Title: ATP synthase subunit d, mitochondrial (Atp5h) in Mus musculus [IPI00230507]

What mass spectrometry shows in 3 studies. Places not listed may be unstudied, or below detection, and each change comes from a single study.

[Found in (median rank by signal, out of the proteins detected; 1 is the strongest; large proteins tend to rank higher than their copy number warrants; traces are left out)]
- Hepa 1-6 cells | rank 380 of 4500 (1 study)
- MII oocytes | rank 370 of 680 (1 study)

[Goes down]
- MYC-driven hepatocellular carcinoma (MYC on) vs normal liver (MYC off) — liver of LAP-tTA/tetO-MYC mice — 2.9-fold (n=9)